**Protein content of mouse ileal crypts (rows 1–470 of 6117)**

Crypts were isolated from the ileum, the last segment of the mouse small intestine, of freely fed wild-type mice. These mice served as controls in a study of Hmgcs2, the enzyme that makes ketone bodies. Crypts hold intestinal stem cells, dividing progenitors, Paneth cells and young goblet cells.

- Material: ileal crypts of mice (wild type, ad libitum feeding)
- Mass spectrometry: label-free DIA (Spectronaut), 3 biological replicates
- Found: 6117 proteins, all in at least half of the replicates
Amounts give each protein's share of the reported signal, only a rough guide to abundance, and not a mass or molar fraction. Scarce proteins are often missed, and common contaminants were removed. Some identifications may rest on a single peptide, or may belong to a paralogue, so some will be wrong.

1. H4c1  6.2%
2. Agr2  3.2%
3. Defa20  2.7%
4. Krt8  1.9%
5. Atp5f1a  1.1%
6. Agr3  0.86%
7. Defa29  0.86%
8. H2bc1  0.85%
9. Atp5f1b  0.79%
10. Itln1  0.72%
11. P4hb  0.71%
12. Defa5  0.54%
13. Lgals2  0.53%
14. Calr  0.48%
15. Hspa5  0.47%
16. Mdh2  0.46%
17. Prdx1  0.42%
18. Lgals4  0.41%
19. Mtco2  0.4%
20. H1-5  0.34%
21. Atp1a1  0.33%
22. Lyz2  0.32%
23. Pdia3  0.32%
24. Ang4  0.31%
25. Cox4i1  0.31%
26. Hsp90ab1  0.29%
27. Slc25a5  0.26%
28. Defa4  0.26%
29. Ckmt1  0.25%
30. Hspe1  0.24%
31. Gapdh  0.23%
32. Lgals6  0.23%
33. Hspa8  0.22%
34. Hnrnpk  0.21%
35. Muc2  0.21%
36. Hsp90b1  0.21%
37. Hspd1  0.2%
38. Hnrnpa2b1  0.2%
39. Txn  0.2%
40. Eef2  0.2%
41. Phb1  0.19%
42. Oat  0.19%
43. Map3k19  0.19%
44. Mptx1  0.19%
45. Hnrnpc  0.18%
46. Hspa9  0.18%
47. Rpl12  0.18%
48. Aldh1b1  0.18%
49. Clca1  0.18%
50. Anxa4  0.17%
51. H1-4  0.17%
52. Ncl  0.17%
53. Cox5a  0.17%
54. Eppk1  0.17%
55. Sod1  0.17%
56. Cox5b  0.16%
57. Cox6c  0.16%
58. Vdac2  0.16%
59. Tubb4b  0.16%
60. Rpl18  0.15%
61. Ppib  0.15%
62. Khdrbs3  0.15%
63. Rpl14  0.15%
64. Rpl8  0.15%
65. Ahcyl1  0.15%
66. Fabp6  0.14%
67. Card9  0.14%
68. Uqcrc1  0.14%
69. Rps8  0.14%
70. Ppia  0.14%
71. Rps9  0.14%
72. Rps11  0.14%
73. Rps16  0.14%
74. Ssr1  0.13%
75. Rplp1  0.13%
76. Aco2  0.13%
77. Hnrnpu  0.13%
78. Rplp2  0.13%
79. H1-1  0.13%
80. Npm1  0.13%
81. Rpl23  0.13%
82. Psme1  0.13%
83. Slc25a3  0.13%
84. Rpn1  0.13%
85. Rpsa  0.13%
86. H2az1/H2az2  0.13%
87. Mocs3  0.12%
88. Tubb5  0.12%
89. Atp5po  0.12%
90. Rpl10a  0.12%
91. Cox6b1  0.12%
92. Rpl6  0.12%
93. Atp5f1c  0.12%
94. Myh9  0.12%
95. Rps14  0.11%
96. Rpl38  0.11%
97. Dnajc14  0.11%
98. Taldo1  0.11%
99. Cnot7  0.11%
100. Tkt  0.11%
101. Calm1  0.11%
102. Atp1b1  0.11%
103. Vil1  0.11%
104. Anxa2  0.11%
105. Rps4x  0.11%
106. Rps2  0.11%
107. Rpl27  0.11%
108. Rpl3  0.11%
109. Ldha  0.11%
110. Hsp90aa1  0.11%
111. Cdh17  0.11%
112. Ak2  0.11%
113. Cps1  0.11%
114. Cmpk1  0.1%
115. Pdia4  0.1%
116. Rps15a  0.1%
117. Sdha  0.1%
118. Cyc1  0.1%
119. Rpl7  0.1%
120. Gdpd1  0.099%
121. Rpl17  0.096%
122. Ran  0.096%
123. Ndufs1  0.094%
124. Ywhaz  0.094%
125. Lmna  0.094%
126. Clps  0.093%
127. Cycs  0.092%
128. Etfb  0.091%
129. Mdh1  0.091%
130. Myl6  0.091%
131. Hnrnpa3  0.091%
132. Pcbp1  0.09%
133. Rpl31  0.089%
134. Rpl28  0.089%
135. Rpl39  0.088%
136. Canx  0.088%
137. Lmnb1  0.088%
138. Anpep  0.088%
139. Rpl7a  0.087%
140. Zg16  0.087%
141. Myh14  0.087%
142. Pabpc1  0.086%
143. Rpl35a  0.086%
144. Rack1  0.086%
145. Glud1  0.085%
146. Reg4  0.085%
147. Rpl13a  0.085%
148. Otc  0.084%
149. Pfn1  0.084%
150. Cyb5a  0.083%
151. Mak  0.083%
152. Tufm  0.083%
153. Ganab  0.081%
154. Rpl34  0.081%
155. Cfl1  0.081%
156. Mtch2  0.08%
157. Rpl19  0.08%
158. H1-2  0.08%
159. Hyou1  0.079%
160. Rps25  0.079%
161. Ccdc62  0.079%
162. Gsto1  0.078%
163. Uqcrc2  0.078%
164. Syncrip  0.078%
165. Atp5f1d  0.078%
166. Rpl5  0.078%
167. Myl12b  0.078%
168. Dsp  0.077%
169. Maoa  0.077%
170. Ndufa13  0.077%
171. Txndc5  0.076%
172. Galnt7  0.076%
173. Eno1  0.075%
174. Spink4  0.075%
175. Atp5pd  0.075%
176. Atp5pf  0.075%
177. Ig alpha chain C region (P01878)  0.074%
178. Ywhae  0.074%
179. Aurka  0.074%
180. Crip1  0.074%
181. Uqcrq  0.074%
182. Vapa  0.073%
183. Cox7a2  0.072%
184. Dnttip2  0.072%
185. Pdhb  0.072%
186. Prdx6  0.072%
187. Cltc  0.072%
188. Ndufv1  0.071%
189. Chdh  0.071%
190. Rps3a  0.071%
191. Rplp0  0.071%
192. Rpl18a  0.07%
193. Rpl11  0.07%
194. Rpl15  0.07%
195. Cs  0.07%
196. Psap  0.07%
197. Rpl24  0.069%
198. Arpc4  0.069%
199. Dstn  0.069%
200. Myo1a  0.069%
201. Pgd  0.069%
202. Dars1  0.068%
203. Hnrnpf  0.068%
204. Rps3  0.067%
205. Cyb5b  0.067%
206. Rpl21  0.067%
207. Mal2  0.066%
208. Rpl30  0.066%
209. Uqcrh  0.066%
210. Pdia6  0.065%
211. Suclg1  0.065%
212. Rpl23a  0.065%
213. Rrbp1  0.065%
214. Snd1  0.065%
215. Antkmt  0.065%
216. Lrrc59  0.064%
217. Hadha  0.064%
218. Spcs1  0.064%
219. Srsf1  0.064%
220. Mif  0.063%
221. Gmds  0.063%
222. Tpm3  0.063%
223. Ssr3  0.062%
224. Rps12  0.062%
225. Mogs  0.062%
226. Plcb3  0.062%
227. Fkbp2  0.062%
228. Tff3  0.061%
229. Eef1b  0.061%
230. Prdx2  0.061%
231. Ergic1  0.061%
232. Twf1  0.06%
233. Hadhb  0.06%
234. Snrpd3  0.06%
235. Defa13  0.06%
236. Cct3  0.059%
237. Fus  0.059%
238. Banf1  0.059%
239. Cct4  0.059%
240. Uqcrb  0.059%
241. Fau  0.059%
242. Vdac1  0.059%
243. Flnb  0.058%
244. Mylk  0.058%
245. Idh2  0.058%
246. Pkm  0.057%
247. Ing3  0.057%
248. Ogdh  0.057%
249. Tmed10  0.057%
250. Rpl13  0.057%
251. Ppp1ca  0.057%
252. Gpx2  0.057%
253. Hm13  0.057%
254. Arcn1  0.056%
255. Aldh9a1  0.056%
256. Ldhb  0.056%
257. Eif2s1  0.056%
258. Pcnt  0.056%
259. B2m  0.056%
260. Rps27  0.056%
261. Pdxdc1  0.056%
262. Prdx3  0.055%
263. Rpl9  0.055%
264. Mras  0.055%
265. Eef1g  0.055%
266. Dlat  0.055%
267. Lman2  0.055%
268. Spcs2  0.055%
269. Atp5pb  0.055%
270. Vars1  0.054%
271. Actr2  0.054%
272. Sh2d4b  0.054%
273. Ssr4  0.054%
274. Elavl1  0.054%
275. Cep85  0.054%
276. Nono  0.054%
277. Mtatp8  0.053%
278. Slc3a2  0.053%
279. Got2  0.053%
280. Pigr  0.053%
281. Rps13  0.053%
282. Tmem258  0.053%
283. Pik3c2a  0.053%
284. Copa  0.052%
285. Sptan1  0.052%
286. Fkbp4  0.052%
287. Naaladl1  0.052%
288. Rpl4  0.052%
289. Unc5c  0.052%
290. Ctnnb1  0.052%
291. Prpf19  0.052%
292. Jup  0.051%
293. Tm9sf3  0.051%
294. Stt3a  0.051%
295. Nherf2  0.051%
296. Rpl22  0.051%
297. Ddx5  0.05%
298. Rab7a  0.05%
299. Itpka  0.05%
300. Echs1  0.05%
301. Lbr  0.05%
302. Acat1  0.05%
303. Macroh2a1  0.05%
304. Aldh18a1  0.05%
305. Cir1  0.05%
306. Myo6  0.05%
307. Khsrp  0.049%
308. Tmed5  0.049%
309. Ndufb10  0.049%
310. Slc25a15  0.049%
311. Srsf2  0.049%
312. Dlst  0.049%
313. Uqcrfs1  0.049%
314. Tspan8  0.048%
315. Rps7  0.048%
316. Atp2a3  0.048%
317. Muc13  0.048%
318. Nars1  0.048%
319. Rxylt1  0.048%
320. Suclg2  0.048%
321. Dnajc3  0.048%
322. Mlec  0.048%
323. Nmes1  0.047%
324. Scin  0.047%
325. Pnliprp2  0.047%
326. Tpi1  0.047%
327. Phb2  0.047%
328. Myo1d  0.047%
329. Bsg  0.046%
330. Surf4  0.046%
331. U2surp  0.046%
332. Sucla2  0.046%
333. Ctsr  0.046%
334. Cdh1  0.046%
335. Idh3a  0.046%
336. Hnrnpm  0.046%
337. Cct8  0.046%
338. Ndufa4  0.046%
339. Dhx9  0.045%
340. Flna  0.045%
341. Psmb10  0.045%
342. Misp  0.045%
343. Bet1  0.045%
344. Mvp  0.045%
345. Atp2a2  0.044%
346. Ces2e  0.044%
347. Actn4  0.044%
348. Ddost  0.044%
349. Gnb2  0.044%
350. Stmn1  0.044%
351. Erp44  0.044%
352. H1-0  0.044%
353. Acsl5  0.044%
354. Rpl27a  0.044%
355. Aldoa  0.044%
356. Rps18  0.043%
357. Arhgdia  0.043%
358. Lta4h  0.043%
359. Snrpd1  0.043%
360. Gfpt1  0.043%
361. Ybx1  0.043%
362. Hdlbp  0.043%
363. Acly  0.043%
364. Dennd4b  0.042%
365. Sf3b3  0.042%
366. Metap1  0.042%
367. Vcl  0.042%
368. Srm  0.042%
369. Rps29  0.042%
370. Tm9sf2  0.042%
371. Sec61b  0.042%
372. Naca  0.042%
373. Sfpq  0.042%
374. Top1  0.042%
375. Hnrnpd  0.041%
376. Ddx1  0.041%
377. Serpinb1a  0.041%
378. Ube2n  0.041%
379. Usp5  0.041%
380. Plec  0.041%
381. Raly  0.04%
382. Rpn2  0.04%
383. Rabl2  0.04%
384. Rps10  0.04%
385. Eprs1  0.04%
386. Arl1  0.04%
387. Hmgb1  0.04%
388. Tdrd6  0.04%
389. Tuba4a  0.04%
390. Gmppb  0.039%
391. Mcu  0.039%
392. Defa22  0.039%
393. Atic  0.039%
394. Ttn  0.039%
395. Timm13  0.039%
396. Immt  0.039%
397. Ctnnd1  0.039%
398. Gnb1  0.039%
399. Hsd17b4  0.039%
400. Vcp  0.039%
401. Rps15  0.039%
402. Mtarc2  0.039%
403. Ndufb11  0.039%
404. Ppa1  0.039%
405. Eef1a2  0.038%
406. Rps21  0.038%
407. Etfa  0.038%
408. Hnrnpul2  0.038%
409. Rab43  0.038%
410. U2af2  0.038%
411. Lamp2  0.038%
412. Ak3  0.038%
413. Rbm25  0.038%
414. Rps20  0.038%
415. Mthfd1  0.038%
416. Fbl  0.038%
417. Trmt2a  0.038%
418. Preb  0.037%
419. Aldob  0.037%
420. B4galnt2  0.037%
421. Tmed9  0.037%
422. Cotl1  0.037%
423. Pgls  0.037%
424. Atp5if1  0.037%
425. Psmg2  0.037%
426. Myh11  0.037%
427. Rpl37a  0.036%
428. Rpl36a  0.036%
429. Cisd3  0.036%
430. Eef1d  0.036%
431. Tmpo  0.036%
432. Cacybp  0.036%
433. Rpl35  0.036%
434. Dsg2  0.036%
435. Hnrnpl  0.036%
436. Pdlim1  0.036%
437. Etf1  0.036%
438. Reg3g  0.036%
439. Igkc  0.035%
440. Hmgb2  0.035%
441. St3gal4  0.035%
442. Eif4a3  0.035%
443. Cyp51a1  0.035%
444. Anxa13  0.035%
445. Ptbp1  0.035%
446. Acaa2  0.035%
447. Cbx3  0.035%
448. Eci1  0.035%
449. Chchd2  0.035%
450. Gsdmc2  0.035%
451. Idh3g  0.035%
452. Rpl10  0.035%
453. Pa2g4  0.034%
454. Thrap3  0.034%
455. Dbi  0.034%
456. Ctnna1  0.034%
457. Uggt1  0.034%
458. Psma6  0.034%
459. Ndufs5  0.034%
460. Dad1  0.034%
461. Sfxn1  0.034%
462. Lasp1  0.034%
463. Pdpr  0.034%
464. Mapk3  0.034%
465. Psmb4  0.034%
466. Cap1  0.034%
467. Clint1  0.034%
468. Ttll10  0.034%
469. Rps19  0.034%
470. Fam3d  0.033%

Paneth cell products rank high: several alpha-defensins, lysozyme and angiogenin-4. Goblet cell proteins rank high too, including Agr2, Agr3, intelectin-1 and mucin-2. Keratin 8 and galectins mark the epithelium.